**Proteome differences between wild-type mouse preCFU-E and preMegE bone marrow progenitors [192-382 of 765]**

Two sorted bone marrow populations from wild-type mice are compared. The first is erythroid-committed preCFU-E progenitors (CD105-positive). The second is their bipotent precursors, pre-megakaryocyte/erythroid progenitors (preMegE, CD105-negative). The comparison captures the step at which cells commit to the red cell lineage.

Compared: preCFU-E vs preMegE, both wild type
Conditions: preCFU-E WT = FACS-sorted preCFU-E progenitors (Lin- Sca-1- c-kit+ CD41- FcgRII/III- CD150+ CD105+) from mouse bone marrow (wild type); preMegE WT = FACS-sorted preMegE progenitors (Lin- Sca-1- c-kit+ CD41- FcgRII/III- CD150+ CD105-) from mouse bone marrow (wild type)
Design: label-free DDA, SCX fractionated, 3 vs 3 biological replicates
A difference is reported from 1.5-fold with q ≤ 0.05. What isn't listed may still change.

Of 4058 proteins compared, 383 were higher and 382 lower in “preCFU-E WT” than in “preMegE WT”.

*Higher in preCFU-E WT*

| gene | protein | fold | replicates agreeing |
| --- | --- | --- | --- |
| Acaca | Acetyl-CoA carboxylase 1 | 2.1x | 3/3 |
| Ccdc137 | Coiled-coil domain-containing protein 137 | 2.1x | 3/3 |
| Aqr | RNA helicase aquarius | 2.1x | 3/3 |
| Iqsec1 | IQ motif and SEC7 domain-containing protein 1 | 2.1x | 3/3 |
| Gga2 | ADP-ribosylation factor-binding protein GGA2 | 2.1x | 3/3 |
| Med29 | Mediator of RNA polymerase II transcription subunit 29 | 2.1x | 3/3 |
| Mrpl14 | Large ribosomal subunit protein uL14m | 2x | 3/3 |
| Wdr75 | WD repeat-containing protein 75 | 2x | 3/3 |
| Hspe1 | 10 kDa heat shock protein, mitochondrial | 2x | 3/3 |
| Cdca8 | Borealin | 2x | 3/3 |
| Dut | Deoxyuridine 5'-triphosphate nucleotidohydrolase | 2x | 3/3 |
| Akap1 | A-kinase anchor protein 1, mitochondrial | 2x | 3/3 |
| Ndufs2 | NADH dehydrogenase [ubiquinone] iron-sulfur protein 2, mitochondrial | 2x | 3/3 |
| Orc2 | Origin recognition complex subunit 2 | 2x | 3/3 |
| Usp36 | Ubiquitin carboxyl-terminal hydrolase 36 | 2x | 3/3 |
| Hsdl2 | Hydroxysteroid dehydrogenase-like protein 2 | 2x | 3/3 |
| Rrp1 | Ribosomal RNA processing protein 1 homolog A | 2x | 3/3 |
| Mrpl48 | Large ribosomal subunit protein mL48 | 2x | 3/3 |
| Mrps22 | Small ribosomal subunit protein mS22 | 2x | 3/3 |
| Pbk | Lymphokine-activated killer T-cell-originated protein kinase | 2x | 3/3 |
| Utp4 | U3 small nucleolar RNA-associated protein 4 homolog | 2x | 3/3 |
| Ubn2 | Ubinuclein-2 | 2x | 3/3 |
| Btf3 | Transcription factor BTF3 | 2x | 3/3 |
| Psmd10 | 26S proteasome non-ATPase regulatory subunit 10 | 2x | 3/3 |
| Gfm2 | Ribosome-releasing factor 2, mitochondrial | 2x | 2/2 |
| Mrps25 | Small ribosomal subunit protein mS25 | 2x | 3/3 |
| Dtl | Denticleless protein homolog | 2x | 3/3 |
| Dhx33 | ATP-dependent RNA helicase DHX33 | 2x | 3/3 |
| Nfia | Nuclear factor 1 A-type | 2x | 3/3 |
| Clptm1 | Putative lipid scramblase CLPTM1 | 2x | 3/3 |
| Swi5 | DNA repair protein SWI5 homolog | 1.9x | 3/3 |
| Mnat1 | CDK-activating kinase assembly factor MAT1 | 1.9x | 3/3 |
| Ca2 | Carbonic anhydrase 2 | 1.9x | 3/3 |
| Mipep | Mitochondrial intermediate peptidase | 1.9x | 3/3 |
| Pitrm1 | Presequence protease, mitochondrial | 1.9x | 3/3 |
| Pwp2 | Periodic tryptophan protein 2 homolog | 1.9x | 3/3 |
| Alad | Delta-aminolevulinic acid dehydratase | 1.9x | 3/3 |
| Sdad1 | Protein SDA1 homolog | 1.9x | 3/3 |
| Aldh18a1 | Delta-1-pyrroline-5-carboxylate synthase | 1.9x | 3/3 |
| Dap3 | Small ribosomal subunit protein mS29 | 1.9x | 3/3 |
| Dpcd | Protein DPCD | 1.9x | 3/3 |
| C1qbp | Complement component 1 Q subcomponent-binding protein, mitochondrial | 1.9x | 3/3 |
| Rbm19 | Probable RNA-binding protein 19 | 1.9x | 3/3 |
| Ybx3 | Y-box-binding protein 3 | 1.9x | 3/3 |
| Hsph1 | Heat shock protein 105 kDa | 1.9x | 3/3 |
| Ftsj3 | pre-rRNA 2'-O-ribose RNA methyltransferase FTSJ3 | 1.9x | 3/3 |
| Mydgf | Myeloid-derived growth factor | 1.9x | 3/3 |
| Mrpl9 | Large ribosomal subunit protein bL9m | 1.9x | 3/3 |
| Gnl3l | Guanine nucleotide-binding protein-like 3-like protein | 1.9x | 3/3 |
| Rps16 | Small ribosomal subunit protein uS9 | 1.9x | 3/3 |
| Txndc9 | Thioredoxin domain-containing protein 9 | 1.9x | 3/3 |
| Ehhadh | Peroxisomal bifunctional enzyme | 1.9x | 3/3 |
| Ass1 | Argininosuccinate synthase | 1.9x | 3/3 |
| Stau1 | Double-stranded RNA-binding protein Staufen homolog 1 | 1.9x | 3/3 |
| Ttc9c | Tetratricopeptide repeat protein 9C | 1.9x | 3/3 |
| Grsf1 | G-rich sequence factor 1 | 1.9x | 3/3 |
| Mrpl11 | Large ribosomal subunit protein uL11m | 1.9x | 3/3 |
| Nt5c2 | Cytosolic purine 5'-nucleotidase | 1.9x | 3/3 |
| Tyw1 | S-adenosyl-L-methionine-dependent tRNA 4-demethylwyosine synthase TYW1 | 1.9x | 3/3 |
| Cyc1 | Cytochrome c1, heme protein, mitochondrial | 1.9x | 3/3 |
| Lman1 | Protein ERGIC-53 | 1.9x | 3/3 |
| Utp15 | U3 small nucleolar RNA-associated protein 15 homolog | 1.9x | 3/3 |
| Hspd1 | 60 kDa heat shock protein, mitochondrial | 1.9x | 3/3 |
| Comtd1 | Catechol O-methyltransferase domain-containing protein 1 | 1.9x | 3/3 |
| Apbb1ip | Amyloid beta A4 precursor protein-binding family B member 1-interacting protein | 1.9x | 3/3 |
| Larp4 | La-related protein 4 | 1.8x | 3/3 |
| Znf800 | Zinc finger protein 800 | 1.8x | 3/3 |
| Pole4 | DNA polymerase epsilon subunit 4 | 1.8x | 3/3 |
| Clybl | Citramalyl-CoA lyase, mitochondrial | 1.8x | 3/3 |
| Rpl15 | Large ribosomal subunit protein eL15 | 1.8x | 3/3 |
| Nudcd3 | NudC domain-containing protein 3 | 1.8x | 3/3 |
| Rpl19 | Large ribosomal subunit protein eL19 | 1.8x | 3/3 |
| Golph3 | Golgi phosphoprotein 3 | 1.8x | 3/3 |
| Pno1 | RNA-binding protein PNO1 | 1.8x | 3/3 |
| Ankrd52 | Serine/threonine-protein phosphatase 6 regulatory ankyrin repeat subunit C | 1.8x | 3/3 |
| Csde1 | Cold shock domain-containing protein E1 | 1.8x | 3/3 |
| Ncdn | Neurochondrin | 1.8x | 3/3 |
| Rpf2 | Ribosome production factor 2 homolog | 1.8x | 3/3 |
| Lrpprc | Leucine-rich PPR motif-containing protein, mitochondrial | 1.8x | 3/3 |
| Rpl27 | Large ribosomal subunit protein eL27 | 1.8x | 3/3 |
| Mcmbp | Mini-chromosome maintenance complex-binding protein | 1.8x | 3/3 |
| Ythdf2 | YTH domain-containing family protein 2 | 1.8x | 3/3 |
| Psme3 | Proteasome activator complex subunit 3 | 1.8x | 3/3 |
| Ttf2 | Transcription termination factor 2 | 1.8x | 3/3 |
| Cdyl | Chromodomain Y-like protein | 1.8x | 3/3 |
| Rbl1 | Retinoblastoma-like protein 1 | 1.8x | 3/3 |
| Mrps7 | Small ribosomal subunit protein uS7m | 1.8x | 3/3 |
| Mrpl49 | Large ribosomal subunit protein mL49 | 1.8x | 3/3 |
| Isyna1 | Inositol-3-phosphate synthase 1 | 1.8x | 3/3 |
| Mrps35 | Small ribosomal subunit protein mS35 | 1.8x | 3/3 |
| Esf1 | ESF1 homolog | 1.8x | 3/3 |
| Mrpl4 | Large ribosomal subunit protein uL4m | 1.8x | 3/3 |
| Hsp90ab1 | Heat shock protein HSP 90-beta | 1.8x | 3/3 |
| Rpl17 | Large ribosomal subunit protein uL22 | 1.8x | 3/3 |
| Btaf1 | B-TFIID TATA-box binding protein associated factor 1 | 1.8x | 3/3 |
| Ttll12 | Tubulin--tyrosine ligase-like protein 12 | 1.8x | 3/3 |

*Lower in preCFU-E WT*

| gene | protein name | fold | replicates agreeing |
| --- | --- | --- | --- |
| Gbp2 | Guanylate-binding protein 2 | 2.4x | 3/3 |
| Hsd17b11 | Estradiol 17-beta-dehydrogenase 11 | 2.4x | 3/3 |
| Ptprc | Receptor-type tyrosine-protein phosphatase C | 2.3x | 3/3 |
| Anxa5 | Annexin A5 | 2.3x | 3/3 |
| Myo1f | Unconventional myosin-If | 2.3x | 2/2 |
| Akap13 | A-kinase anchor protein 13 | 2.3x | 3/3 |
| Gvin1 | Interferon-induced very large GTPase 1 | 2.3x | 3/3 |
| Syne3 | Nesprin-3 | 2.3x | 3/3 |
| Coro7 | Coronin-7 | 2.3x | 3/3 |
| Plcb3 | 1-phosphatidylinositol 4,5-bisphosphate phosphodiesterase beta-3 | 2.2x | 3/3 |
| Arhgef6 | Rho guanine nucleotide exchange factor 6 | 2.2x | 3/3 |
| Casp1 | Caspase-1 | 2.2x | 2/2 |
| Plec | Plectin | 2.2x | 3/3 |
| Fam107b | Protein FAM107B | 2.2x | 3/3 |
| Sp100 | Nuclear autoantigen Sp-100 | 2.2x | 3/3 |
| Gbp3 | Guanylate-binding protein 3 | 2.2x | 3/3 |
| Vasp | Vasodilator-stimulated phosphoprotein | 2.2x | 3/3 |
| Prkca | Protein kinase C alpha type | 2.2x | 2/2 |
| Smarca2 | SWI/SNF-related matrix-associated actin-dependent regulator of chromatin subfamily A member 2 | 2.2x | 3/3 |
| Thtpa | Thiamine-triphosphatase | 2.2x | 2/2 |
| Vim | Vimentin | 2.2x | 3/3 |
| Ggh | Gamma-glutamyl hydrolase | 2.2x | 3/3 |
| Znf22 | Zinc finger protein 22 | 2.2x | 3/3 |
| Plin3 | Perilipin-3 | 2.2x | 3/3 |
| Gmpr | GMP reductase 1 | 2.2x | 3/3 |
| Actn1 | Alpha-actinin-1 | 2.2x | 3/3 |
| Pla2g4a | Cytosolic phospholipase A2 | 2.2x | 3/3 |
| Cd47 | Leukocyte surface antigen CD47 | 2.2x | 3/3 |
| Fth1 | Ferritin heavy chain | 2.2x | 3/3 |
| Runx1 | Runt-related transcription factor 1 | 2.2x | 3/3 |
| Uba7 | Ubiquitin-like modifier-activating enzyme 7 | 2.2x | 3/3 |
| H1-0 | Histone H1.0 | 2.2x | 3/3 |
| Lasp1 | LIM and SH3 domain protein 1 | 2.1x | 3/3 |
| Marcksl1 | MARCKS-related protein | 2.1x | 3/3 |
| Rasa3 | Ras GTPase-activating protein 3 | 2.1x | 3/3 |
| Rigi | Antiviral innate immune response receptor RIG-I | 2.1x | 3/3 |
| Inpp1 | Inositol polyphosphate 1-phosphatase | 2.1x | 3/3 |
| Dock2 | Dedicator of cytokinesis protein 2 | 2.1x | 3/3 |
| Xpo7 | Exportin-7 | 2.1x | 3/3 |
| Siglec1 | Sialoadhesin | 2.1x | 3/3 |
| Dock11 | Dedicator of cytokinesis protein 11 | 2.1x | 3/3 |
| Abracl | Costars family protein ABRACL | 2.1x | 3/3 |
| Macroh2a1 | Core histone macro-H2A.1 | 2.1x | 3/3 |
| Vamp8 | Vesicle-associated membrane protein 8 | 2.1x | 3/3 |
| Spin1 | Spindlin-1 | 2.1x | 3/3 |
| Ctsc | Dipeptidyl peptidase 1 | 2.1x | 3/3 |
| Ptms | Parathymosin | 2.1x | 3/3 |
| Kctd1 | BTB/POZ domain-containing protein KCTD1 | 2.1x | 3/3 |
| Was | Actin nucleation-promoting factor WAS | 2.1x | 3/3 |
| Gm2a | Ganglioside GM2 activator | 2.1x | 3/3 |
| Khnyn | Protein KHNYN | 2.1x | 3/3 |
| Gabpb1 | GA-binding protein subunit beta-1 | 2.1x | 3/3 |
| Stxbp5 | Syntaxin-binding protein 5 | 2.1x | 3/3 |
| Tmsb15b1 | Thymosin beta | 2.1x | 2/2 |
| Atp1b3 | Sodium/potassium-transporting ATPase subunit beta-3 | 2x | 3/3 |
| Septin6 | Septin-6 | 2x | 3/3 |
| Sp3 | Transcription factor Sp3 | 2x | 3/3 |
| Akr1b10 | aldose reductase | 2x | 3/3 |
| S100a13 | Protein S100-A13 | 2x | 3/3 |
| Ccnl2 | Cyclin-L2 | 2x | 2/2 |
| Diaph1 | Protein diaphanous homolog 1 | 2x | 3/3 |
| Lyn | Tyrosine-protein kinase Lyn | 2x | 3/3 |
| Itgb2 | Integrin beta-2 | 2x | 3/3 |
| Septin9 | Septin-9 | 2x | 3/3 |
| Clip2 | CAP-Gly domain-containing linker protein 2 | 2x | 3/3 |
| Syk | Tyrosine-protein kinase SYK | 2x | 3/3 |
| Cotl1 | Coactosin-like protein | 2x | 3/3 |
| Rbbp9 | Serine hydrolase RBBP9 | 2x | 3/3 |
| Srgap2 | SLIT-ROBO Rho GTPase-activating protein 2 | 2x | 2/2 |
| Pgm2l1 | Glucose 1,6-bisphosphate synthase | 2x | 3/3 |
| Chek2 | Serine/threonine-protein kinase Chk2 | 2x | 3/3 |
| Arid1b | AT-rich interactive domain-containing protein 1B | 2x | 3/3 |
| Mlec | Malectin | 2x | 3/3 |
| Arl6ip5 | PRA1 family protein 3 | 2x | 3/3 |
| Zfp871 | Zinc finger protein 871 | 2x | 3/3 |
| Pygb | Glycogen phosphorylase, brain form | 2x | 3/3 |
| Iqgap2 | Ras GTPase-activating-like protein IQGAP2 | 2x | 3/3 |
| Acsf2 | Medium-chain acyl-CoA ligase ACSF2, mitochondrial | 1.9x | 3/3 |
| Dock8 | Dedicator of cytokinesis protein 8 | 1.9x | 3/3 |
| Csrp1 | Cysteine and glycine-rich protein 1 | 1.9x | 3/3 |
| Lamp2 | Lysosome-associated membrane glycoprotein 2 | 1.9x | 3/3 |
| Fabp5 | Fatty acid-binding protein 5 | 1.9x | 3/3 |
| Tma7 | Translation machinery-associated protein 7 | 1.9x | 2/2 |
| Lbr | Delta(14)-sterol reductase LBR | 1.9x | 3/3 |
| Tnfaip8 | Tumor necrosis factor alpha-induced protein 8 | 1.9x | 2/2 |
| Ccm2 | Cerebral cavernous malformations protein 2 homolog | 1.9x | 3/3 |
| Mthfs | 5-formyltetrahydrofolate cyclo-ligase | 1.9x | 3/3 |
| Muc13 | Mucin-13 | 1.9x | 3/3 |
| Gata2 | Endothelial transcription factor GATA-2 | 1.9x | 3/3 |
| Stat3 | Signal transducer and activator of transcription 3 | 1.9x | 3/3 |
| Idh1 | Isocitrate dehydrogenase [NADP] cytoplasmic | 1.9x | 3/3 |
| Crip1 | Cysteine-rich protein 1 | 1.9x | 3/3 |
| Msi2 | RNA-binding protein Musashi homolog 2 | 1.9x | 3/3 |
| Arhgdib | Rho GDP-dissociation inhibitor 2 | 1.9x | 3/3 |
| Rap1b | Ras-related protein Rap-1b | 1.9x | 3/3 |